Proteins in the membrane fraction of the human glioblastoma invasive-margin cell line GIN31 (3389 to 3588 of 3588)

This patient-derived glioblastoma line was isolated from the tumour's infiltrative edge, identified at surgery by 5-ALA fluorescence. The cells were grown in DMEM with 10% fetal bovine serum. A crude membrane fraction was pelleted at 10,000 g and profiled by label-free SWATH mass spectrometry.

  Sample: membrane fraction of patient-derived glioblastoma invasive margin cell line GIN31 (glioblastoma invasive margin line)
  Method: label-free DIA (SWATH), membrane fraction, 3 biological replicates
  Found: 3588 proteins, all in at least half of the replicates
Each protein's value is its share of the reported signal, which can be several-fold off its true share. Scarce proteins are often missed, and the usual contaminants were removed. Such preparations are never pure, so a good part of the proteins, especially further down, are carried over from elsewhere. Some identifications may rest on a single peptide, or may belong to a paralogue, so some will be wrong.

Transmembrane emp24 domain-containing protein 3 (TMED3): 13 ppm, annotated in: endoplasmic reticulum and Golgi; Cysteine-rich PDZ-binding protein (CRIPT): 13 ppm, detected in 2 of 3, annotated in: cytoplasm and synapse; Small ribosomal subunit protein mS38 (AURKAIP1): 13 ppm, detected in 2 of 3, annotated in: mitochondrion and nucleus; Protein YIPF6 (YIPF6): 13 ppm, annotated in: Golgi; F-box-like/WD repeat-containing protein TBL1XR1 (TBL1XR1): 13 ppm, detected in 2 of 3, annotated in: nucleus; Exosome RNA helicase MTR4 (MTREX): 13 ppm, detected in 2 of 3, annotated in: nucleus and nucleoplasm; Serine/threonine-protein kinase TAO2 (TAOK2): 13 ppm, annotated in: cytoplasmic vesicle membrane and cytoplasm; Exosome complex component RRP43 (EXOSC8): 13 ppm, detected in 2 of 3, annotated in: cytoplasm and nucleus; Dickkopf-related protein 3 (DKK3): 13 ppm, detected in 2 of 3, annotated in: secreted; Protein FAM180A (FAM180A): 13 ppm, detected in 2 of 3, annotated in: secreted; Ectopic P granules protein 5 homolog (EPG5): 13 ppm, detected in 2 of 3, annotated in: cytoplasm and perinuclear region.
Receptor-binding cancer antigen expressed on SiSo cells (EBAG9): 13 ppm, detected in 2 of 3, annotated in: Golgi; Transmembrane protein 50B (TMEM50B): 13 ppm, annotated in: endoplasmic reticulum and Golgi; Probable ATP-dependent RNA helicase DDX27 (DDX27): 13 ppm, detected in 2 of 3, annotated in: nucleus and nucleolus; Transportin-3 (TNPO3): 13 ppm, detected in 2 of 3, annotated in: nucleus and cytoplasm; Mitochondrial ribonuclease P catalytic subunit (PRORP): 13 ppm, detected in 2 of 3, annotated in: mitochondrion; Glutamine amidotransferase-like class 1 domain-containing protein 1 (GATD1): 13 ppm, detected in 2 of 3, annotated in: secreted and early endosome; 26S proteasome non-ATPase regulatory subunit 10 (PSMD10): 13 ppm, detected in 2 of 3, annotated in: cytoplasm and nucleus; Beta-1,4-glucuronyltransferase 1 (B4GAT1): 13 ppm, detected in 2 of 3, annotated in: Golgi; Mediator of RNA polymerase II transcription subunit 15 (MED15): 12 ppm, detected in 2 of 3, annotated in: cytoplasm and nucleus; COMM domain-containing protein 1 (COMMD1): 12 ppm, detected in 2 of 3, annotated in: nucleus and cytoplasm; Protein phosphatase 1F (PPM1F): 12 ppm.
Serine/threonine-protein kinase N1 (PKN1): 12 ppm, annotated in: cytoplasm and nucleus; Rho guanine nucleotide exchange factor 1 (ARHGEF1): 12 ppm, detected in 2 of 3, annotated in: cytoplasm and membrane; Protein spinster homolog 1 (SPNS1): 12 ppm, detected in 2 of 3, annotated in: lysosome and mitochondrion; Importin-4 (IPO4): 12 ppm, detected in 2 of 3, annotated in: cytoplasm and nucleus; U6 snRNA-associated Sm-like protein LSm3 (LSM3): 12 ppm, annotated in: nucleus; Peroxisomal membrane protein 4 (PXMP4): 12 ppm, annotated in: peroxisome; 3-keto-steroid reductase/17-beta-hydroxysteroid dehydrogenase 7 (HSD17B7): 12 ppm, detected in 2 of 3, annotated in: endoplasmic reticulum; Serine--tRNA ligase, mitochondrial (SARS2): 12 ppm, detected in 2 of 3, annotated in: mitochondrion; Transmembrane protein 161A (TMEM161A): 12 ppm, detected in 2 of 3, annotated in: membrane; Epsin-3 (EPN3): 12 ppm, detected in 2 of 3, annotated in: cytoplasm and perinuclear region; Ubiquitin-conjugating enzyme E2 S (UBE2S): 12 ppm, detected in 2 of 3.
Iron-sulfur cluster assembly 1 homolog, mitochondrial (ISCA1): 12 ppm, detected in 2 of 3, annotated in: mitochondrion; Cyclin-G-associated kinase (GAK): 12 ppm, detected in 2 of 3, annotated in: cytoplasm and perinuclear region; Cyclin-dependent kinase 2 (CDK2): 12 ppm, annotated in: cytoplasm and cytoskeleton; DNA topoisomerase 3-beta-1 (TOP3B): 12 ppm, detected in 2 of 3; Focadhesin (FOCAD): 12 ppm, detected in 2 of 3, annotated in: cell junction and focal adhesion; U5 small nuclear ribonucleoprotein 40 kDa protein (SNRNP40): 12 ppm, detected in 2 of 3, annotated in: nucleus; Polyamine-transporting ATPase 13A2 (ATP13A2): 12 ppm, annotated in: lysosome and late endosome membrane; Leucine-rich repeat and calponin homology domain-containing protein 1 (LRCH1): 12 ppm, detected in 2 of 3, annotated in: cytoplasm; Serine protease 23 (PRSS23): 12 ppm, annotated in: secreted; Ribonucleoprotein PTB-binding 1 (RAVER1): 12 ppm, annotated in: nucleus and cytoplasm; Growth factor receptor-bound protein 10 (GRB10): 12 ppm, annotated in: cytoplasm.
Transient receptor potential cation channel subfamily M member 4 (TRPM4): 12 ppm, detected in 2 of 3, annotated in: cell membrane and endoplasmic reticulum; tRNA N6-adenosine threonylcarbamoyltransferase, mitochondrial (OSGEPL1): 12 ppm, detected in 2 of 3, annotated in: mitochondrion; Phosphatidylserine decarboxylase proenzyme, mitochondrial (PISD): 12 ppm, detected in 2 of 3, annotated in: mitochondrion and cytoplasm; Translation initiation factor eIF2B subunit delta (EIF2B4): 12 ppm, annotated in: cytoplasm and cytosol; Prostaglandin reductase 3 (PTGR3): 12 ppm, detected in 2 of 3, annotated in: peroxisome; Nuclear cap-binding protein subunit 2 (NCBP2): 11 ppm, detected in 2 of 3, annotated in: nucleus and cytoplasm; Transmembrane protein 237 (TMEM237): 11 ppm, annotated in: membrane and cell projection; Solute carrier family 41 member 3 (SLC41A3): 11 ppm, annotated in: mitochondrion; Alpha-endosulfine (ENSA/ARPP19): 11 ppm, annotated in: cytoplasm; FH1/FH2 domain-containing protein 1 (FHOD1): 11 ppm, detected in 2 of 3, annotated in: cytoplasm and cytoskeleton; Adenylate cyclase type 9 (ADCY9): 11 ppm, detected in 2 of 3, annotated in: cell membrane.
Putative GTP-binding protein 6 (GTPBP6): 11 ppm; Engulfment and cell motility protein 2 (ELMO2): 11 ppm, annotated in: cytoplasm and cytosol; Serine/threonine-protein kinase 3 (STK3): 11 ppm, annotated in: cytoplasm and nucleus; Pumilio homolog 2 (PUM2): 11 ppm, detected in 2 of 3, annotated in: cytoplasm and cytoplasmic granule; Ras-related protein Rab-6B (RAB6B): 11 ppm, detected in 2 of 3, annotated in: Golgi and endoplasmic reticulum; Mortality factor 4-like protein 1 (MORF4L1): 11 ppm, detected in 2 of 3, annotated in: nucleus; Sorting nexin-7 (SNX7): 11 ppm, detected in 2 of 3, annotated in: early endosome membrane; Dynein light chain Tctex-type 3 (DYNLT3): 11 ppm, detected in 2 of 3, annotated in: nucleus and cytoplasm; Succinate dehydrogenase cytochrome b560 subunit, mitochondrial (SDHC): 11 ppm, detected in 2 of 3, annotated in: mitochondrion; Protein ECT2 (ECT2): 11 ppm, detected in 2 of 3, annotated in: nucleus and cytoplasm; G protein-coupled receptor kinase 6 (GRK6): 11 ppm, detected in 2 of 3, annotated in: membrane.
Cellular retinoic acid-binding protein 2 (CRABP2): 11 ppm, detected in 2 of 3, annotated in: cytoplasm and endoplasmic reticulum; Multifunctional methyltransferase subunit TRM112-like protein (TRMT112): 11 ppm, detected in 2 of 3, annotated in: nucleus and nucleoplasm; Signal peptidase complex catalytic subunit SEC11C (SEC11C): 11 ppm, detected in 2 of 3, annotated in: endoplasmic reticulum; Rab3 GTPase-activating protein non-catalytic subunit (RAB3GAP2): 11 ppm, annotated in: cytoplasm and endoplasmic reticulum; Protein ITPRID2 (ITPRID2): 11 ppm, detected in 2 of 3, annotated in: cytoplasm; PDZ domain-containing protein 8 (PDZD8): 11 ppm, detected in 2 of 3, annotated in: endoplasmic reticulum; N-alpha-acetyltransferase 20 (NAA20): 11 ppm, detected in 2 of 3, annotated in: cytoplasm and nucleus; Mannose-1-phosphate guanylyltransferase regulatory subunit alpha (GMPPA): 11 ppm, detected in 2 of 3, annotated in: cytoplasm; COMM domain-containing protein 7 (COMMD7): 11 ppm, annotated in: cytoplasmic vesicle; WD repeat-containing protein 44 (WDR44): 11 ppm, annotated in: cytoplasm and cytosol; NudC domain-containing protein 2 (NUDCD2): 11 ppm, detected in 2 of 3, annotated in: chromosome and centromere.
Probable ATP-dependent RNA helicase DDX56 (DDX56): 11 ppm, detected in 2 of 3, annotated in: nucleus and nucleolus; Acidic fibroblast growth factor intracellular-binding protein (FIBP): 11 ppm, detected in 2 of 3, annotated in: nucleus and endomembrane system; Xyloside xylosyltransferase 1 (XXYLT1): 11 ppm, detected in 2 of 3, annotated in: endoplasmic reticulum; Beta-arrestin-2 (ARRB2): 11 ppm, detected in 2 of 3, annotated in: cytoplasm and nucleus; A-kinase anchor protein 12 (AKAP12): 11 ppm, annotated in: cytoplasm and cell cortex; Rab11 family-interacting protein 1 (RAB11FIP1): 11 ppm, detected in 2 of 3, annotated in: recycling endosome and cytoplasmic vesicle; Bifunctional 3'-phosphoadenosine 5'-phosphosulfate synthase 2 (PAPSS2): 11 ppm, detected in 2 of 3; Lipoma-preferred partner (LPP): 11 ppm, detected in 2 of 3, annotated in: nucleus and cytoplasm; Ubiquitin carboxyl-terminal hydrolase 33 (USP33): 11 ppm, annotated in: cytoplasm and perinuclear region; DnaJ homolog subfamily C member 25 (DNAJC25): 11 ppm, detected in 2 of 3, annotated in: membrane; Alpha-catulin (CTNNAL1): 10 ppm, annotated in: cytoplasm and cytoskeleton.
Cullin-2 (CUL2): 10 ppm, detected in 2 of 3, annotated in: nucleus; Cap-specific mRNA (nucleoside-2'-O-)-methyltransferase 1 (CMTR1): 10 ppm, detected in 2 of 3, annotated in: nucleus; Keratin, type I cytoskeletal 19 (KRT19): 10 ppm, detected in 2 of 3; MICAL-like protein 2 (MICALL2): 10 ppm, detected in 2 of 3, annotated in: cell membrane and cell junction; Deoxyhypusine synthase (DHPS): 10 ppm; Plastin-2 (LCP1): 10 ppm, detected in 2 of 3, annotated in: cytoplasm and cytoskeleton; Migration and invasion enhancer 1 (MIEN1): 10 ppm, detected in 2 of 3, annotated in: cytoplasm and cytosol; Four and a half LIM domains protein 2 (FHL2): 10 ppm, annotated in: cytoplasm and nucleus; Importin-8 (IPO8): 9.9 ppm, detected in 2 of 3, annotated in: cytoplasm and nucleus; Laminin subunit alpha-5 (LAMA5): 9.9 ppm, annotated in: secreted and extracellular space; Large ribosomal subunit protein uL30m (MRPL30): 9.9 ppm, detected in 2 of 3, annotated in: mitochondrion.
Transmembrane protein 222 (TMEM222): 9.7 ppm, detected in 2 of 3, annotated in: membrane and cell projection; Core-binding factor subunit beta (CBFB): 9.6 ppm, detected in 2 of 3, annotated in: nucleus; Kidney mitochondrial carrier protein 1 (SLC25A30): 9.6 ppm, annotated in: mitochondrion; Ras-related protein Rab-30 (RAB30): 9.6 ppm, detected in 2 of 3, annotated in: membrane and Golgi; Inosine-5'-monophosphate dehydrogenase 1 (IMPDH1): 9.5 ppm, detected in 2 of 3, annotated in: cytoplasm and nucleus; Serine hydrolase BPHL (BPHL): 9.4 ppm, detected in 2 of 3, annotated in: mitochondrion; Ubiquitin-conjugating enzyme E2 R1 (CDC34): 9.4 ppm, detected in 2 of 3, annotated in: cytoplasm and nucleus; TLC domain-containing protein 3A (TLCD3A): 9.4 ppm, annotated in: cell membrane; Protein canopy homolog 3 (CNPY3): 9.3 ppm, detected in 2 of 3, annotated in: endoplasmic reticulum; Mothers against decapentaplegic homolog 5 (SMAD5): 9.2 ppm, detected in 2 of 3, annotated in: cytoplasm and nucleus; Protein furry homolog-like (FRYL): 9.1 ppm, detected in 2 of 3.
Dynactin subunit 5 (DCTN5): 9.1 ppm, annotated in: cytoplasm and cytoskeleton; Cytosolic Fe-S cluster assembly factor NUBP1 (NUBP1): 9.1 ppm, detected in 2 of 3, annotated in: cytoplasm and nucleus; Plakophilin-4 (PKP4): 9 ppm, annotated in: cell junction and desmosome; Mitochondrial inner membrane m-AAA protease component paraplegin (SPG7): 9 ppm, detected in 2 of 3, annotated in: mitochondrion; BRCA2 and CDKN1A-interacting protein (BCCIP): 8.9 ppm, annotated in: nucleus and cytoplasm; Bifunctional UDP-N-acetylglucosamine 2-epimerase/N-acetylmannosamine kinase (GNE): 8.9 ppm, detected in 2 of 3, annotated in: cytoplasm and cytosol; Sister chromatid cohesion protein PDS5 homolog B (PDS5B): 8.8 ppm, detected in 2 of 3, annotated in: nucleus; Cyclin-dependent kinase 17 (CDK17): 8.8 ppm, detected in 2 of 3; Integrin alpha-1 (ITGA1): 8.7 ppm, detected in 2 of 3, annotated in: membrane; Thiol S-methyltransferase TMT1A (TMT1A): 8.6 ppm, detected in 2 of 3, annotated in: lipid droplet and endoplasmic reticulum; YTH domain-containing family protein 1 (YTHDF1): 8.6 ppm, detected in 2 of 3, annotated in: cytoplasm and p-body.
Protein FAM210B, mitochondrial (FAM210B): 8.6 ppm, detected in 2 of 3, annotated in: mitochondrion; U4/U6.U5 tri-snRNP-associated protein 1 (SART1): 8.4 ppm, detected in 2 of 3, annotated in: nucleus; GPI ethanolamine phosphate transferase 3, catalytic subunit (PIGO): 8.4 ppm, detected in 2 of 3, annotated in: endoplasmic reticulum; Tetratricopeptide repeat protein 13 (TTC13): 8.4 ppm, detected in 2 of 3; Phosducin-like protein (PDCL): 8.4 ppm, detected in 2 of 3, annotated in: cell projection and cilium; Alpha-L-iduronidase (IDUA): 8.3 ppm, annotated in: lysosome; Misshapen-like kinase 1 (MINK1): 8.3 ppm, annotated in: cytoplasm and postsynaptic density; Exosome complex component CSL4 (EXOSC1): 8.3 ppm, detected in 2 of 3, annotated in: nucleus and nucleolus; TBC1 domain family member 10A (TBC1D10A): 8.2 ppm, detected in 2 of 3, annotated in: cell projection and microvillus; Mpv17-like protein 2 (MPV17L2): 8.2 ppm, detected in 2 of 3, annotated in: membrane and mitochondrion; Actin-histidine N-methyltransferase (SETD3): 8.2 ppm, detected in 2 of 3, annotated in: cytoplasm and nucleus.
Endonuclease G, mitochondrial (ENDOG): 8.1 ppm, detected in 2 of 3, annotated in: mitochondrion; Jupiter microtubule associated homolog 2 (JPT2): 8 ppm, annotated in: cytoplasm and nucleus; Nucleotidyltransferase MB21D2 (MB21D2): 8 ppm, detected in 2 of 3; BRISC and BRCA1-A complex member 1 (BABAM1): 8 ppm, detected in 2 of 3, annotated in: cytoplasm and nucleus; Melanoma inhibitory activity protein 2 (MIA2): 8 ppm, detected in 2 of 3, annotated in: endoplasmic reticulum; Jupiter microtubule associated homolog 1 (JPT1): 7.9 ppm, annotated in: nucleus and cytoplasm; Solute carrier organic anion transporter family member 3A1 (SLCO3A1): 7.8 ppm, detected in 2 of 3, annotated in: basolateral cell membrane and apical cell membrane; E3 ubiquitin-protein ligase RNF213 (RNF213): 7.7 ppm, annotated in: cytoplasm and cytosol; Diacylglycerol O-acyltransferase 1 (DGAT1): 7.7 ppm, detected in 2 of 3, annotated in: endoplasmic reticulum; Bystin (BYSL): 7.6 ppm, detected in 2 of 3, annotated in: cytoplasm and nucleus; Myotubularin (MTM1): 7.6 ppm, detected in 2 of 3, annotated in: cytoplasm and cell membrane.
Bone morphogenetic protein 1 (BMP1): 7.5 ppm, detected in 2 of 3, annotated in: Golgi and secreted; Adenosylhomocysteinase 3 (AHCYL2): 7.5 ppm, detected in 2 of 3, annotated in: cytoplasm and microsome; Centrosomal protein of 55 kDa (CEP55): 7.5 ppm, annotated in: cytoplasm and cytoskeleton; Cerebral cavernous malformations 2 protein (CCM2): 7.5 ppm, detected in 2 of 3, annotated in: cytoplasm; DNA-3-methyladenine glycosylase (MPG): 7.4 ppm, detected in 2 of 3, annotated in: cytoplasm and mitochondrion; Protein argonaute-1 (AGO1): 7.4 ppm, detected in 2 of 3, annotated in: cytoplasm and p-body; Exosome complex component RRP45 (EXOSC9): 7.3 ppm, detected in 2 of 3, annotated in: cytoplasm and nucleus; Pumilio homolog 3 (PUM3): 7.3 ppm, detected in 2 of 3, annotated in: nucleus and nucleolus; Serine/threonine-protein phosphatase 5 (PPP5C): 7.2 ppm, detected in 2 of 3, annotated in: nucleus and cytoplasm; Probable ATP-dependent RNA helicase DDX28 (DDX28): 7.1 ppm, detected in 2 of 3, annotated in: nucleus and mitochondrion; Dedicator of cytokinesis protein 5 (DOCK5): 7.1 ppm, detected in 2 of 3, annotated in: cytoplasm and cell membrane.
Limb region 1 protein homolog (LMBR1/LMBR1L): 7 ppm, detected in 2 of 3, annotated in: membrane; Elongation factor-like GTPase 1 (EFL1): 7 ppm, detected in 2 of 3; Elongator complex protein 1 (ELP1): 7 ppm, detected in 2 of 3, annotated in: cytoplasm and nucleus; Oxysterol-binding protein-related protein 9 (OSBPL9): 7 ppm, detected in 2 of 3, annotated in: late endosome membrane and Golgi; Nuclear envelope phosphatase-regulatory subunit 1 (CNEP1R1): 6.9 ppm, detected in 2 of 3, annotated in: nucleus and cytoplasm; Protein MEMO1 (MEMO1): 6.9 ppm, detected in 2 of 3; Ras and Rab interactor 1 (RIN1): 6.9 ppm, detected in 2 of 3, annotated in: cytoplasm and membrane; NudC domain-containing protein 1 (NUDCD1): 6.8 ppm, detected in 2 of 3, annotated in: cytoplasm and nucleus; Transcription elongation factor SPT5 (SUPT5H): 6.8 ppm, detected in 2 of 3, annotated in: nucleus; Integrin beta-1-binding protein 1 (ITGB1BP1): 6.8 ppm, detected in 2 of 3, annotated in: nucleus and cytoplasm; Membrane-associated tyrosine- and threonine-specific cdc2-inhibitory kinase (PKMYT1): 6.7 ppm, detected in 2 of 3, annotated in: endoplasmic reticulum and Golgi.
Mitogen-activated protein kinase kinase kinase 7 (MAP3K7): 6.6 ppm, detected in 2 of 3, annotated in: cytoplasm and cell membrane; MICAL-like protein 1 (MICALL1): 6.6 ppm, annotated in: recycling endosome membrane and late endosome membrane; Exostosin-1 (EXT1): 6.5 ppm, detected in 2 of 3, annotated in: Golgi and endoplasmic reticulum; Ubiquitin-conjugating enzyme E2 variant 2 (UBE2V2): 6.5 ppm, detected in 2 of 3; Proton-coupled zinc antiporter SLC30A5 (SLC30A5): 6.5 ppm, annotated in: Golgi and cytoplasmic vesicle; eEF1A lysine and N-terminal methyltransferase (METTL13): 6.4 ppm, detected in 2 of 3, annotated in: cytoplasm and nucleus; Inositol polyphosphate 5-phosphatase K (INPP5K): 6.4 ppm, annotated in: endoplasmic reticulum and cytoplasm; WD repeat-containing protein 26 (WDR26): 6.3 ppm, detected in 2 of 3, annotated in: cytoplasm and nucleus; Exocyst complex component 6B (EXOC6B): 6.2 ppm, detected in 2 of 3; Pre-rRNA-processing protein TSR2 homolog (TSR2): 6.2 ppm; BOS complex subunit TMEM147 (TMEM147): 6 ppm, annotated in: endoplasmic reticulum and nucleus.
Filamin-binding LIM protein 1 (FBLIM1): 6 ppm, detected in 2 of 3, annotated in: cell junction and focal adhesion; Ribonucleases P/MRP protein subunit POP1 (POP1): 5.9 ppm, detected in 2 of 3, annotated in: nucleus and nucleolus; Zinc finger CCHC domain-containing protein 3 (ZCCHC3): 5.8 ppm, detected in 2 of 3, annotated in: cytoplasm; Cell adhesion molecule 3 (CADM3): 5.7 ppm, detected in 2 of 3, annotated in: cell membrane and cell junction; CCR4-NOT transcription complex subunit 9 (CNOT9): 5.6 ppm, detected in 2 of 3, annotated in: nucleus and cytoplasm; BCL2/adenovirus E1B 19 kDa protein-interacting protein 2 (BNIP2): 5.3 ppm, detected in 2 of 3, annotated in: cytoplasm and perinuclear region; E3 ubiquitin-protein ligase DTX3L (DTX3L): 5.1 ppm, detected in 2 of 3, annotated in: cytoplasm and nucleus; Phospholipid-transporting ATPase IF (ATP11B): 5 ppm, detected in 2 of 3, annotated in: recycling endosome membrane and early endosome; Peptide-N(4)-(N-acetyl-beta-glucosaminyl)asparagine amidase (NGLY1): 5 ppm, detected in 2 of 3, annotated in: cytoplasm; Golgi resident protein GCP60 (ACBD3): 5 ppm, detected in 2 of 3, annotated in: Golgi and mitochondrion; Rab3 GTPase-activating protein catalytic subunit (RAB3GAP1): 4.9 ppm, detected in 2 of 3, annotated in: cytoplasm and endoplasmic reticulum.
Solute carrier family 23 member 2 (SLC23A2): 4.9 ppm, detected in 2 of 3, annotated in: cell membrane; MARCKS-related protein (MARCKSL1): 4.7 ppm, detected in 2 of 3, annotated in: cytoplasm and cytoskeleton; Probable thioesterase PNKD (PNKD): 4.7 ppm, detected in 2 of 3, annotated in: cell membrane and mitochondrion; Protein phosphatase 1G (PPM1G): 4.4 ppm, detected in 2 of 3, annotated in: cytoplasm and membrane; Methionine synthase (MTR): 4.3 ppm, detected in 2 of 3, annotated in: cytoplasm; NLR family member X1 (NLRX1): 4.2 ppm, detected in 2 of 3, annotated in: mitochondrion; Protein MON2 homolog (MON2): 4.2 ppm, detected in 2 of 3, annotated in: early endosome membrane; Leptin receptor gene-related protein (LEPROT): 3.8 ppm, annotated in: Golgi and endosome membrane; Serine/threonine-protein phosphatase 2A 65 kDa regulatory subunit A beta isoform (PPP2R1B): 3.5 ppm, detected in 2 of 3; Phospholipase D2 (PLD2): 3.2 ppm, annotated in: cell membrane; IgG receptor FcRn large subunit p51 (FCGRT): 3.1 ppm, detected in 2 of 3, annotated in: cell membrane and endosome membrane.
Hyaluronan mediated motility receptor (HMMR): 3 ppm, detected in 2 of 3, annotated in: cell surface and cytoplasm; Kinetochore-associated protein 1 (KNTC1): 2.9 ppm, detected in 2 of 3, annotated in: cytoplasm and nucleus.